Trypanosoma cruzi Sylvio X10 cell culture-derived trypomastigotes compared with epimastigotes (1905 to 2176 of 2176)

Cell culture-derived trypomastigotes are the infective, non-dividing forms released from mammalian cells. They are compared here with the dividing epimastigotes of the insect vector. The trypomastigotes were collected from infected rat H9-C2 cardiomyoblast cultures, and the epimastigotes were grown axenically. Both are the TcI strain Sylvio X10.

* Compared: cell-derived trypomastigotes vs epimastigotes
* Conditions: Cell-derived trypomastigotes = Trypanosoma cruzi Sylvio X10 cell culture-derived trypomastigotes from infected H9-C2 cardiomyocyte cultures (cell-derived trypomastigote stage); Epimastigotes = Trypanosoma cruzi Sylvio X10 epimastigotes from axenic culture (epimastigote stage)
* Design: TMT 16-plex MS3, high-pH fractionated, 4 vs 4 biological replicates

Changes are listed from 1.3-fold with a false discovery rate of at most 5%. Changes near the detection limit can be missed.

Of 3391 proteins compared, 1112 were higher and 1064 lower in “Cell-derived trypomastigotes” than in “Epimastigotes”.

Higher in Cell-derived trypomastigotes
TCDM_05201 (Dynein heavy chain) [V5BNR1]: 1.5-fold, 4/4 agree; TCDM_06643 (Flagellar attachment zone protein 1 conserved domain-containing protein) [V5DCF9]: 1.5-fold, 4/4 agree; C4B63_47g68 (Epsin) [A0A2V2V5N4]: 1.5-fold, 4/4 agree; C3747_192g29 (Putative ADP-ribosylation factor) [A0A2V2UQG0]: 1.5-fold, 4/4 agree; C4B63_7g397 (Non-specific serine/threonine protein kinase) [A0A2V2VXV2]: 1.5-fold, 4/4 agree; C4B63_38g295 (Putative choline/carnitine O-acyltransferase) [A0A2V2V9W1]: 1.5-fold, 4/4 agree; C4B63_2g823 (short-chain 2-methylacyl-CoA dehydrogenase) [A0A2V2W241]: 1.5-fold, 4/4 agree; C3747_104g112 (Putative 60S ribosomal protein L9) [A0A2V2ULX3]: 1.5-fold, 4/4 agree; C4B63_40g40 (Uncharacterized protein) [A0A2V2V648]: 1.5-fold, 4/4 agree.
TCDM_02960 (26S proteasome regulatory non-ATPase subunit) [V5DLC9]: 1.5-fold, 4/4 agree; C3747_140g67 (RRM domain-containing protein) [A0A2V2W9G5]: 1.5-fold, 4/4 agree; C4B63_40g106 (AP-3 complex subunit beta) [A0A2V2V727]: 1.5-fold, 4/4 agree; C3747_192g40 (Serine/threonine-protein phosphatase) [A0A2V2W168]: 1.5-fold, 4/4 agree; C4B63_207g12 (Leucine-rich repeat protein (LRRP)) [A0A2V2UKD1]: 1.5-fold, 4/4 agree; C4B63_442g10 (Cilia- and flagella-associated protein 299) [A0A2V2UGA2]: 1.5-fold, 4/4 agree; TCDM_04779 (Chromatin binding protein) [V5BPT3]: 1.5-fold, 4/4 agree; C4B63_23g218 (Uncharacterized protein) [A0A2V2VFA5]: 1.5-fold, 4/4 agree; C4B63_52g40 (Putative immunodominant antigen) [A0A2V2V1T2]: 1.5-fold, 4/4 agree.
C4B63_45g133 (Putative splicing factor TSR1) [A0A2V2V3L3]: 1.5-fold, 4/4 agree; C4B63_4g258 (proline--tRNA ligase) [A0A2V2W2B6]: 1.5-fold, 4/4 agree; C4B63_4g116 (Histone chaperone RTT106/FACT complex subunit SPT16-like middle domain-containing protein) [A0A2V2W1X5]: 1.5-fold, 4/4 agree; C4B63_95g12 (Nucleoside-diphosphate kinase) [A0A2V2UTA5]: 1.5-fold, 4/4 agree; C4B63_9g253 (Variant surface glycoprotein) [A0A2V2VUL8]: 1.5-fold, 4/4 agree; TCDM_05650 (Uncharacterized protein) [V5DEE8]: 1.5-fold, 4/4 agree; TCDM_08680 (Trichohyalin-plectin-homology domain-containing protein) [V5BBN8]: 1.5-fold, 4/4 agree; C3747_81g80 (NLE domain-containing protein) [A0A2V2WKU8]: 1.5-fold, 4/4 agree; C4B63_7g306 (Putative cleavage and polyadenylation specificity factor) [A0A2V2VV55]: 1.5-fold, 4/4 agree.
C4B63_13g160 (Putative 6-phosphofructo-2-kinase/fructose-2,6-bisphosphatase, putative) [A0A2V2VPA1]: 1.5-fold, 4/4 agree; TCDM_04728 (Thioredoxin) [V5BFX1]: 1.5-fold, 4/4 agree; C4B63_48g28 (Geranylgeranyl transferase type-2 subunit alpha) [A0A2V2V6K6]: 1.5-fold, 4/4 agree; TCDM_14375 (40S ribosomal protein S25) [V5BRV7]: 1.5-fold, 4/4 agree; C4B63_2g437 (EF-hand domain-containing protein) [A0A2V2W341]: 1.5-fold, 4/4 agree; TCDM_07814 (GRAM domain-containing protein) [V5D9R6]: 1.5-fold, 4/4 agree; C3747_47g239 (Uncharacterized protein) [A0A2V2WXB0]: 1.5-fold, 4/4 agree; TCDM_10094 (Nucleoporin NSP1-like C-terminal domain-containing protein) [V5BCW4]: 1.5-fold, 4/4 agree; Tc00.1047053510285.80 (Basal body component) [Q4DIS9]: 1.5-fold, 4/4 agree.
ECC02_001753 (60S ribosomal protein L13) [A0A7J6YES5]: 1.5-fold, 4/4 agree; C3747_13g392 (Putative katanin) [A0A2V2XCI4]: 1.5-fold, 4/4 agree; Tc00.1047053509877.30 (Guanine nucleotide-binding protein beta subunit-like protein, putative) [Q4CYZ1]: 1.5-fold, 4/4 agree; C4B63_48g25 (WW domain-containing protein) [A0A2V2V2E6]: 1.5-fold, 4/4 agree; C3747_547g6 (Uncharacterized protein) [A0A2V2UQU8]: 1.4-fold, 4/4 agree; C3747_313g15 (Putative thiolase protein-like protein) [A0A2V2VAW2]: 1.4-fold, 4/4 agree; C4B63_12g251 (Flagellar-associated PapD-like) [A0A2V2VSM8]: 1.4-fold, 4/4 agree; C3747_60g97 (Leucine-rich repeat protein (LRRP)) [A0A2V2WU83]: 1.4-fold, 4/4 agree; C3747_28g227 (Aldehyde dehydrogenase) [A0A2V2X726]: 1.4-fold, 4/4 agree.
C3747_107g50 (Putative retrotransposon hot spot (RHS) protein) [A0A2V2WFI9]: 1.4-fold, 4/4 agree; C4B63_170g15 (Aminopeptidase) [A0A2V2UMG6]: 1.4-fold, 4/4 agree; C4B63_45g230 (MPN domain-containing protein) [A0A2V2V4E3]: 1.4-fold, 4/4 agree; TCDM_05104 (UDP-GlcNAc:polypeptide N-acetylglucosaminyltransferase) [V5AZB4]: 1.4-fold, 4/4 agree; TCDM_05540 (Cytoskeleton-associated protein CAP5.5) [V5DES7]: 1.4-fold, 4/4 agree; C4B63_137g49 (Uncharacterized protein) [A0A2V2VZD3]: 1.4-fold, 4/4 agree; TCDM_03530 (PSP1 C-terminal domain-containing protein) [V5BTB9]: 1.4-fold, 4/4 agree; C4B63_16g319 (Uncharacterized protein) [A0A2V2VPS7]: 1.4-fold, 4/4 agree; Tc00.1047053506945.30 (CAS/CSE/importin domain protein, putative) [Q4DX95]: 1.4-fold, 4/4 agree.
TCDM_05346 (PCI domain-containing protein) [V5AZ27]: 1.4-fold, 4/4 agree; TCDM_02281 (Short-chain dehydrogenase) [V5BS47]: 1.4-fold, 4/4 agree; C3747_113g88 (Leucine-rich repeat, ribonuclease inhibitor subtype domain-containing protein) [A0A2V2WDF1]: 1.4-fold, 4/4 agree; TCDM_04691 (Coiled-coil flagellar protein, move backward only 2) [V5DGR4]: 1.4-fold, 4/4 agree; C4B63_76g22 (Putative cytoskeleton associated protein) [A0A2V2UYF6]: 1.4-fold, 4/4 agree; Tc00.1047053508507.50 (Stress-response A/B barrel domain-containing protein) [Q4CZP5]: 1.4-fold, 4/4 agree; TCDM_14336 (Ras-related protein rab-2a) [V5BBM5]: 1.4-fold, 4/4 agree; C4B63_4g128 (Flagellum attachment zone protein 9) [A0A2V2W1Y5]: 1.4-fold, 4/4 agree; C3747_23g851c (ACB domain-containing protein) [A0A2V2X675]: 1.4-fold, 4/4 agree.
C4B63_207g3 (J domain-containing protein) [A0A2V2UKC0]: 1.4-fold, 4/4 agree; C4B63_19g141 (Electron transfer flavoprotein subunit beta) [A0A2V2VJ61]: 1.4-fold, 4/4 agree; TCDM_06209 (Fatty acyl CoA synthetase 2) [V5AX22]: 1.4-fold, 4/4 agree; C4B63_19g198 (Ribokinase) [A0A2V2VPS1]: 1.4-fold, 4/4 agree; C4B63_6g444 (Putative phosphonopyruvate decarboxylase) [A0A2V2VYZ1]: 1.4-fold, 4/4 agree; C3747_137g102 (Putative heat shock protein DNAJ) [A0A2V2W8W8]: 1.4-fold, 4/4 agree; C4B63_163g28 (Guanine nucleotide-binding protein subunit beta-like protein) [A0A2V2UQJ6]: 1.4-fold, 4/4 agree; C4B63_46g53 (Uncharacterized protein) [A0A2V2V9K1]: 1.4-fold, 4/4 agree; C4B63_17g80 (TNase-like domain-containing protein) [A0A2V2VRL9]: 1.4-fold, 4/4 agree.
C4B63_242g1 (Zinc finger LSD1-type domain-containing protein) [A0A2V2UZR7]: 1.4-fold, 4/4 agree; C4B63_42g223 (TBC1 domain family member 23) [A0A2V2V7U9]: 1.4-fold, 4/4 agree; TCDM_04830 (Nucleoporin NSP1-like C-terminal domain-containing protein) [V5BFE8]: 1.4-fold, 4/4 agree; C3747_276g17 (Putative proteasome alpha 7 subunit) [A0A2V2VDX7]: 1.4-fold, 4/4 agree; Tc00.1047053511867.190 (Tubulin gamma chain) [Q4DKP7]: 1.4-fold, 4/4 agree; TCDM_02643 (AMP-activated protein kinase glycogen-binding domain-containing protein) [V5BQQ6]: 1.4-fold, 4/4 agree; C4B63_19g185 (Isocitrate dehydrogenase) [A0A2V2VIQ4]: 1.4-fold, 4/4 agree; C4B63_23g209 (Uncharacterized protein) [A0A2V2VHS4]: 1.4-fold, 4/4 agree; Tc00.1047053504431.64 (High mobility group protein, putative) [Q4D714]: 1.4-fold, 4/4 agree.
C3747_4g735 (Leucine-rich repeat protein (LRRP)) [A0A2V2XL92]: 1.4-fold, 4/4 agree; ECC02_001838 (Major vault protein) [A0A7J6YE45]: 1.4-fold, 4/4 agree; TCDM_01810 (Uncharacterized protein) [V5B8H7]: 1.4-fold, 4/4 agree; C4B63_271g10 (Hook complex protein, conserved) [A0A2V2UI95]: 1.4-fold, 4/4 agree; TCDM_08628 (Serine/threonine protein phosphatase) [V5ARY9]: 1.4-fold, 4/4 agree; Tc00.1047053505931.40 (Histone H3, putative) [Q4D0J9]: 1.4-fold, 4/4 agree; C3747_71g117 (Putative replication factor C, subunit 3) [A0A2V2WPQ0]: 1.4-fold, 4/4 agree; Tc00.1047053508707.224 (Tubulin-specific chaperone A) [Q4E253]: 1.4-fold, 4/4 agree; C4B63_4g200 (Uncharacterized protein) [A0A2V2VZA4]: 1.4-fold, 4/4 agree.
MOQ_004550 (Vesicle-associated membrane protein, putative) [K2N0Z6]: 1.4-fold, 4/4 agree; C4B63_18g30 (AP-4 complex subunit epsilon) [A0A2V2VLG4]: 1.4-fold, 4/4 agree; C3747_192g33 (Biogenesis of lysosome-related organelles complex 1 subunit 3) [A0A2V2UPJ0]: 1.4-fold, 4/4 agree; C3747_193g31 (Ubiquitin-fold modifier-conjugating enzyme 1) [A0A2V2W0B9]: 1.4-fold, 4/4 agree; GalE (UDP-glucose 4-epimerase) [Q7YZA8]: 1.4-fold, 4/4 agree; TCDM_00417 (Pyruvate kinase) [V5C1M1]: 1.4-fold, 4/4 agree; C3747_411g14 (Putative retrotransposon hot spot (RHS) protein) [A0A2V2UXR3]: 1.4-fold, 4/4 agree; C4B63_91g37 (ATP synthase subunit alpha, mitochondrial) [A0A2V2UWE8]: 1.4-fold, 4/4 agree; TCDM_08151 (Uncharacterized protein) [V5ASY8]: 1.4-fold, 4/4 agree.
C4B63_32g50 (Thioredoxin-like fold domain-containing protein) [A0A2V2VCG8]: 1.4-fold, 4/4 agree; ECC02_000533 (Ubiquitin-like domain-containing protein) [A0A7J6YIL2]: 1.4-fold, 4/4 agree; Tc00.1047053506679.100 (40S ribosomal protein S18, putative) [Q4E093]: 1.4-fold, 4/4 agree; C4B63_2g4 (ubiquitinyl hydrolase 1) [A0A2V2W0Y7]: 1.4-fold, 4/4 agree; C4B63_164g41 (Putative dynein light chain 2B, cytoplasmic) [A0A2V2UM22]: 1.4-fold, 4/4 agree; C4B63_27g197 (Uncharacterized protein) [A0A2V2VGG4]: 1.4-fold, 4/4 agree; C3747_15g392 (Putative maoC-like dehydratase) [A0A2V2XAW5]: 1.4-fold, 4/4 agree; TCDM_01596 (Cilia- and flagella-associated protein 91) [V5BP91]: 1.4-fold, 4/4 agree; TCDM_07252 (Coatomer beta subunit) [V5DB39]: 1.4-fold, 4/4 agree.
P34827 (25 kDa elongation factor 1-beta): 1.4-fold, 4/4 agree; C4B63_40g97 (Eukaryotic translation initiation factor 4 gamma 4) [A0A2V2V8X3]: 1.4-fold, 4/4 agree; TCDM_07457 (ATP-grasp domain-containing protein) [V5BEJ5]: 1.4-fold, 4/4 agree; C4B63_38g47 (fructose-bisphosphatase) [A0A2V2VB75]: 1.4-fold, 4/4 agree; C4B63_79g39 (Temperature dependent protein affecting M2 dsRNA replication) [A0A2V2UVP6]: 1.4-fold, 4/4 agree; C4B63_42g192 (N-acetyltransferase B complex (NatB) non catalytic subunit) [A0A2V2V5T6]: 1.4-fold, 4/4 agree; C4B63_45g136 (Protein kinase domain-containing protein) [A0A2V2V4B7]: 1.4-fold, 4/4 agree; C4B63_10g515 (Intraflagellar transport protein 27) [A0A2V2VS38]: 1.4-fold, 4/4 agree; TCDM_04248 (Proteasome subunit alpha type) [V5B1X4]: 1.4-fold, 4/4 agree.
MOQ_008090 (Epsilon tubulin, putative) [K2NGT6]: 1.4-fold, 4/4 agree; TCDM_03990 (Monooxygenase) [V5DIX1]: 1.3-fold, 4/4 agree; C4B63_49g71 (Flagellar attachment zone protein 1 conserved domain-containing protein) [A0A2V2V4Z1]: 1.3-fold, 4/4 agree; C3747_35g55 (Glutathione synthetase) [A0A2V2X739]: 1.3-fold, 4/4 agree; C4B63_10g522 (FACT complex subunit) [A0A2V2VSZ8]: 1.3-fold, 4/4 agree; C3747_155g13 (Putative aldehyde dehydrogenase) [A0A2V2W7J0]: 1.3-fold, 4/4 agree; C4B63_13g263 (Mannosyltransferase) [A0A2V2VUR3]: 1.3-fold, 4/4 agree; TCDM_05787 (Uncharacterized protein) [V5AXX8]: 1.3-fold, 4/4 agree; Tc00.1047053504717.10 (Divalent cation tolerance protein, putative) [Q4CR56]: 1.3-fold, 4/4 agree.
TCDM_09783 (Uncharacterized protein) [V5BDR9]: 1.3-fold, 4/4 agree; TCDM_00928 (Uncharacterized protein) [V5BVD3]: 1.3-fold, 4/4 agree; C3747_47g39 (Putative ADP-ribosylation factor-like protein 3) [A0A2V2WWQ4]: 1.3-fold, 4/4 agree; C4B63_208g24 (Putative nucleoporin (NUP54/57)) [A0A2V2UNI8]: 1.3-fold, 4/4 agree; C3747_4g713 (Uncharacterized protein) [A0A2V2XJ73]: 1.3-fold, 4/4 agree; Tc00.1047053507491.59 (Ubiquitin-fold modifier 1) [Q4DRJ2]: 1.3-fold, 4/4 agree; TCDM_01002 (Serine/threonine protein phosphatase 2A regulatory subunit) [V5C089]: 1.3-fold, 4/4 agree; TCDM_04724 (Endonuclease/exonuclease/phosphatase domain-containing protein) [V5DGT6]: 1.3-fold, 4/4 agree; TCDM_09536 (Basal body component) [V5B9Q6]: 1.3-fold, 4/4 agree.
KYNU (Kynureninase) [A0A2V2UNV9]: 1.3-fold, 4/4 agree; TCDM_03483 (Flagellum targeting protein kharon1) [V5B3K7]: 1.3-fold, 4/4 agree; C4B63_4g324 (Aconitate hydratase) [A0A2V2W0E2]: 1.3-fold, 4/4 agree; C4B63_2g455 (Putative Cytoplasmic dynein 2 heavy chain (DYNC2H1)) [A0A2V2W518]: 1.3-fold, 4/4 agree; C4B63_119g39 (Putative retrotransposon hot spot (RHS) protein) [A0A2V2UW94]: 1.3-fold, 4/4 agree; C4B63_396g13 (FYVE-type domain-containing protein) [A0A2V2UJV0]: 1.3-fold, 4/4 agree; C3747_4g682 (Glucosidase 2 subunit beta) [A0A2V2XK72]: 1.3-fold, 4/4 agree; EF-1alpha (Elongation factor 1-alpha) [I6LEB3]: 1.3-fold, 4/4 agree; C4B63_14g170 (19S proteasome regulatory subunit) [A0A2V2VQV9]: 1.3-fold, 4/4 agree.
A0A2R4KLT3 (Prolyl endopeptidase): 1.3-fold, 4/4 agree; Tc00.1047053511517.60 (formate--tetrahydrofolate ligase) [Q4DMU5]: 1.3-fold, 4/4 agree; C4B63_65g17 (Putative retrotransposon hot spot protein (RHS,)) [A0A2V2V0B7]: 1.3-fold, 4/4 agree; C4B63_11g8 (Succinate--CoA ligase) [A0A2V2VS81]: 1.3-fold, 4/4 agree; C3747_99g670c (Putative 60S ribosomal protein L36) [A0A2V2WHL6]: 1.3-fold, 4/4 agree; TCDM_01863 (Sodium stibogluconate resistance protein) [V5DPJ5]: 1.3-fold, 4/4 agree; C4B63_43g160 (Letm1 RBD domain-containing protein) [A0A2V2V793]: 1.3-fold, 4/4 agree; TCDM_03446 (CCR4-NOT transcription complex subunit 10) [V5BT61]: 1.3-fold, 4/4 agree; C3747_60g154 (Coiled-coil domain-containing protein 40) [A0A2V2WRZ6]: 1.3-fold, 4/4 agree.
C4B63_16g330 (Kinesin-like protein) [A0A2V2VLA9]: 1.3-fold, 4/4 agree; C4B63_339g7 (N(6)-L-threonylcarbamoyladenine synthase) [A0A2V2UYJ1]: 1.3-fold, 4/4 agree; TCDM_04644 (Phosphotransferase) [V5BQ43]: 1.3-fold, 4/4 agree.

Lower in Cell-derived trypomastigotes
Tc00.1047053510741.180 (Probable eukaryotic initiation factor 4A) [Q4DRK9]: 1.5-fold, 4/4 agree; C4B63_9g235 (Putative RNA-binding protein) [A0A2V2VVN6]: 1.5-fold, 4/4 agree; ECC02_011813 (Tr-type G domain-containing protein) [A0A7J6XM42]: 1.5-fold, 4/4 agree; C4B63_23g217 (Present in the outer mitochondrial membrane proteome 24) [A0A2V2VIT8]: 1.5-fold, 4/4 agree; TCDM_05968 (Uncharacterized protein) [V5AXN2]: 1.5-fold, 4/4 agree; C4B63_14g103 (AP complex subunit beta) [A0A2V2VTW7]: 1.4-fold, 4/4 agree; TCDM_06780 (Enriched in surface-labeled proteome protein 15) [V5BKB7]: 1.4-fold, 4/4 agree; MOQ_003803 (Prohibitin) [K2NBU4]: 1.4-fold, 4/4 agree; TCDM_06077 (Kinetoplast DNA-associated protein) [V5BCP2]: 1.4-fold, 4/4 agree; Tc00.1047053509791.160 (Nucleoporin) [Q4DNI1]: 1.4-fold, 4/4 agree; TCDM_08618 (poly(A)-specific ribonuclease) [V5B7G1]: 1.4-fold, 4/4 agree; C4B63_6g537 (Putative P27 protein) [A0A2V2VWD6]: 1.4-fold, 4/4 agree; C4B63_49g118 (UDP-galactose transporter) [A0A2V2V2W4]: 1.4-fold, 4/4 agree; Tc00.1047053506405.149 (Ribosomal protein L21E (60S), putative) [Q4DED2]: 1.4-fold, 4/4 agree; C4B63_46g19 (Spindle assembly abnormal 4) [A0A2V2V9H4]: 1.4-fold, 4/4 agree.
TCDM_06645 (Flagellum attachment zone protein 13) [V5BGD1]: 1.4-fold, 4/4 agree; C4B63_2g85 (Autophagy-related protein 24) [A0A2V2W207]: 1.4-fold, 4/4 agree; TCDM_03229 (Cilia- and flagella-associated protein 36) [V5DL00]: 1.4-fold, 4/4 agree; TCDM_04340 (Uncharacterized protein) [V5BGV3]: 1.4-fold, 4/4 agree; TCDM_08179 (Acetylornithine deacetylase) [V5D8Q5]: 1.4-fold, 4/4 agree; C4B63_289g10 (Putative retrotransposon hot spot (RHS) protein) [A0A2V2UKQ7]: 1.4-fold, 4/4 agree; Tc00.1047053508321.60 (Dynamin N-terminal domain-containing protein) [Q4CYH4]: 1.4-fold, 4/4 agree; TCDM_07200 (Transcription elongation factor-like protein) [V5BJM3]: 1.4-fold, 4/4 agree; C3747_106g25 (Putative eukaryotic translation initiation factor 1A) [A0A2V2WGW5]: 1.4-fold, 4/4 agree; TCDM_07377 (Trichohyalin) [V5BEV5]: 1.4-fold, 4/4 agree; C3747_41g83 (Eukaryotic translation initiation factor 4E-4) [A0A2V2WYW7]: 1.4-fold, 4/4 agree; C4B63_2g50 (Putative RNA-binding protein) [A0A2V2W488]: 1.4-fold, 4/4 agree; C3747_175g45 (Putative rac serine-threonine kinase) [A0A2V2W5E2]: 1.4-fold, 4/4 agree; C4B63_31g220 (Uncharacterized protein) [A0A2V2VAZ8]: 1.4-fold, 4/4 agree; C4B63_55g181 (Flagellar Member 3) [A0A2V2V458]: 1.4-fold, 4/4 agree.
MOQ_000868 (Protein phosphatase 1, regulatory subunit, putative) [K2PD08]: 1.4-fold, 4/4 agree; C4B63_29g175 (Uncharacterized protein) [A0A2V2VC96]: 1.4-fold, 4/4 agree; TCDM_01633 (Present in the outer mitochondrial membrane proteome 13) [V5DQE7]: 1.4-fold, 4/4 agree; ECC02_001915 (Intraflagellar transport protein 57/55) [A0A7J6YEF6]: 1.4-fold, 4/4 agree; C4B63_32g272 (RRM domain-containing protein) [A0A2V2VAH9]: 1.4-fold, 4/4 agree; TCDM_07088 (Replication protein A subunit) [V5DBB0]: 1.4-fold, 4/4 agree; C4B63_26g146 (Putative retrotransposon hot spot (RHS) protein) [A0A2V2VH58]: 1.4-fold, 4/4 agree; TCDM_02010 (Uncharacterized protein) [V5B7M5]: 1.4-fold, 4/4 agree; TCDM_08397 (Uncharacterized protein) [V5ASF1]: 1.4-fold, 4/4 agree; MOQ_004370 (Polyadenylate-binding protein) [K2N1D5]: 1.4-fold, 4/4 agree; C4B63_17g22 (Putative Ras-related protein Rab4) [A0A2V2VMF9]: 1.4-fold, 4/4 agree; TCDM_05642 (Uncharacterized protein) [V5AY62]: 1.4-fold, 4/4 agree; TCDM_01587 (MYND-type domain-containing protein) [V5BYK6]: 1.4-fold, 4/4 agree; TCDM_03640 (CBS domain-containing protein) [V5BSS4]: 1.4-fold, 4/4 agree; TCDM_08061 (Vacuolar protein sorting-associated protein 13 DH-like domain-containing protein) [V5AT23]: 1.4-fold, 4/4 agree.
C4B63_9g293 (Alpha-MPP) [A0A2V2VSY2]: 1.4-fold, 4/4 agree; Tc00.1047053511277.160 (Ribosomal protein) [Q4E5H8]: 1.4-fold, 4/4 agree; ECC02_006148 (Uncharacterized protein) [A0A7J6Y2Q0]: 1.4-fold, 4/4 agree; TCDM_10054 (Uncharacterized protein) [V5B8F4]: 1.4-fold, 4/4 agree; C3747_12g339 (Putative U5 small nuclear ribonucleoprotein component) [A0A2V2XD82]: 1.4-fold, 4/4 agree; Tc00.1047053510055.60 (Methyltransferase) [Q4DMN3]: 1.4-fold, 4/4 agree; C3747_104g663c (40S ribosomal protein S14) [A0A2V2VW15]: 1.4-fold, 4/4 agree; C4B63_55g174 (Prohibitin) [A0A2V2V0Q2]: 1.4-fold, 4/4 agree; C3747_85g180 (Putative signal recognition particle) [A0A2V2WKD8]: 1.4-fold, 4/4 agree; C4B63_164g14 (Putative trans-sialidase, Group II) [A0A2V2URC9]: 1.4-fold, 4/4 agree; C4B63_9g219 (protein-tyrosine-phosphatase) [A0A2V2VSW2]: 1.4-fold, 4/4 agree; C4B63_157g33 (AAA+ ATPase domain-containing protein) [A0A2V2UN65]: 1.4-fold, 4/4 agree; C4B63_57g98 (Succinate--CoA ligase) [A0A2V2V0C8]: 1.4-fold, 4/4 agree; C3747_19g75 (Mitochondrial RNA binding protein) [A0A2V2X8J8]: 1.4-fold, 4/4 agree; C4B63_10g436 (Band 7 domain-containing protein) [A0A2V2VRG5]: 1.4-fold, 4/4 agree.
MOQ_001404 (Cullin 2, putative) [K2PBA2]: 1.4-fold, 4/4 agree; C3747_120g56 (Uncharacterized protein) [A0A2V2WE84]: 1.4-fold, 4/4 agree; TCDM_06415 (Leucine-rich repeat protein (LRRP)) [V5BL83]: 1.4-fold, 4/4 agree; TCDM_08070 (Iron-sulfur assembly protein 1) [V5BHL1]: 1.4-fold, 4/4 agree; C4B63_6g139 (Putative NADPH--cytochrome P450 reductase) [A0A2V2VW79]: 1.4-fold, 4/4 agree; C3747_45g247 (J domain-containing protein) [A0A2V2WWZ3]: 1.4-fold, 4/4 agree; C4B63_127g35 (Putative peptidase) [A0A2V2UQJ0]: 1.4-fold, 4/4 agree; TCDM_06491 (Fungal lipase-like domain-containing protein) [V5AWH0]: 1.4-fold, 4/4 agree; Tc00.1047053508827.100 (Splicing factor 3B subunit 1, putative) [Q4DK37]: 1.4-fold, 4/4 agree; C4B63_8g2656c (Putative 10 kDa heat shock protein) [A0A2V2VTF0]: 1.4-fold, 4/4 agree; TCDM_05134 (UTP-monosaccharide-1-phosphate uridylyltransferase) [V5DFP2]: 1.4-fold, 4/4 agree; C3747_329g18 (Putative DIS3-like exonuclease) [A0A2V2VCA7]: 1.4-fold, 4/4 agree; C3747_191g46 (Putative transmembrane protein) [A0A2V2W350]: 1.4-fold, 4/4 agree; Tc00.1047053509767.70 (V-type proton ATPase subunit a) [Q4DSC7]: 1.4-fold, 4/4 agree; C4B63_18g183 (Putative damage-specific DNA binding protein) [A0A2V2VKB8]: 1.4-fold, 4/4 agree.
C3747_54g217 (Uncharacterized protein) [A0A2V2WZW8]: 1.4-fold, 4/4 agree; C3747_284g156c (Putative RNA-binding protein) [A0A2V2UW95]: 1.4-fold, 4/4 agree; C4B63_19g195 (Nuclear pore complex protein 158) [A0A2V2VIP8]: 1.4-fold, 4/4 agree; RibpS4 (40S ribosomal protein S4) [O62594]: 1.4-fold, 4/4 agree; Tc00.1047053509455.114 (Uncharacterized protein) [Q4DIB5]: 1.4-fold, 4/4 agree; Tc00.1047053506413.80 (Peptidyl-prolyl cis-trans isomerase) [Q4CXV1]: 1.4-fold, 4/4 agree; C4B63_330g12 (Eukaryotic translation initiation factor 4E-4) [A0A2V2UHC5]: 1.4-fold, 4/4 agree; C4B63_11g488 (Putative rac serine-threonine kinase) [A0A2V2VQF7]: 1.4-fold, 4/4 agree; C4B63_25g294 (Thioredoxin domain-containing protein) [A0A2V2VG76]: 1.4-fold, 4/4 agree; TCDM_00206 (Pentacotripeptide-repeat region of PRORP domain-containing protein) [V5BY63]: 1.4-fold, 4/4 agree; C4B63_29g179 (V-type proton ATPase subunit) [A0A2V2VE39]: 1.4-fold, 4/4 agree; TCDM_05287 (Uncharacterized protein) [V5BEJ2]: 1.3-fold, 4/4 agree; C4B63_1g76 (MSP domain-containing protein) [A0A2V2VYH8]: 1.3-fold, 4/4 agree; C4B63_102g43 (Hypoxanthine phosphoribosyltransferase) [A0A2V2USI0]: 1.3-fold, 4/4 agree; ECC02_007536 (Uncharacterized protein) [A0A7J6XYA0]: 1.3-fold, 4/4 agree.
Tc00.1047053511181.50 (Mitochondrial processing peptidase, beta subunit, putative) [Q4DPR3]: 1.3-fold, 4/4 agree; C3747_62g150 (Uncharacterized protein) [A0A2V2WXG5]: 1.3-fold, 4/4 agree; C4B63_30g261 (deoxyribose-phosphate aldolase) [A0A2V2VAR8]: 1.3-fold, 4/4 agree; C3747_158g74 (NUP-1 protein) [A0A2V2W792]: 1.3-fold, 4/4 agree; TCDM_14444 (Vesicle-associated membrane protein) [V5BFM1]: 1.3-fold, 4/4 agree; TCDM_11532 (C3H1-type domain-containing protein) [V5B059]: 1.3-fold, 4/4 agree; C4B63_4g229 (Uncharacterized protein) [A0A2V2W0J8]: 1.3-fold, 4/4 agree; C4B63_20g311 (Uncharacterized protein) [A0A2V2VHZ7]: 1.3-fold, 4/4 agree; C4B63_144g24 (Putative monothiol glutaredoxin) [A0A2V2UNX2]: 1.3-fold, 4/4 agree; C4B63_37g366 (Putative thimet oligopeptidase) [A0A2V2VDU6]: 1.3-fold, 4/4 agree; TCDM_12876 (Kinesin) [V5AK68]: 1.3-fold, 4/4 agree; TCDM_05557 (ATP-dependent RNA helicase) [V5BDX9]: 1.3-fold, 4/4 agree; Tc00.1047053509215.10 (DNA polymerase) [Q4D2H0]: 1.3-fold, 4/4 agree; C4B63_12g294 (Putative intraflagellar transport protein A1) [A0A2V2VQ33]: 1.3-fold, 4/4 agree; C4B63_24g365 (Putative retrotransposon hot spot (RHS) protein) [A0A2V2VEA7]: 1.3-fold, 4/4 agree.
Tc00.1047053508411.10 (Cofilin/actin depolymerizing factor, putative) [Q4D8D3]: 1.3-fold, 4/4 agree; C4B63_17g71 (ethanolamine-phosphate cytidylyltransferase) [A0A2V2UHJ7]: 1.3-fold, 4/4 agree; Tc00.1047053503999.50 (Ubiquitin-conjugating enzyme-like, putative) [Q4D439]: 1.3-fold, 4/4 agree; C3747_63g69 (Putative NAD dependent epimerase/dehydratase family) [A0A2V2WR53]: 1.3-fold, 4/4 agree; C4B63_58g50 (DNA topoisomerase) [A0A2V2UYW9]: 1.3-fold, 4/4 agree; C3747_9g147 (Kinesin) [A0A2V2XFY3]: 1.3-fold, 4/4 agree; Tc00.1047053511293.50 (Kinesin, putative) [Q4DDL0]: 1.3-fold, 4/4 agree; C4B63_40g127 (Uncharacterized protein) [A0A2V2V6Q8]: 1.3-fold, 4/4 agree; Tc00.1047053504105.190 (Gamma-soluble NSF attachment protein) [Q4DZ93]: 1.3-fold, 4/4 agree; ECC02_006646 (AMP-dependent synthetase/ligase domain-containing protein) [A0A7J6Y0W8]: 1.3-fold, 4/4 agree; TCDM_02683 (T-complex protein 1 subunit alpha) [V5B5Q0]: 1.3-fold, 4/4 agree.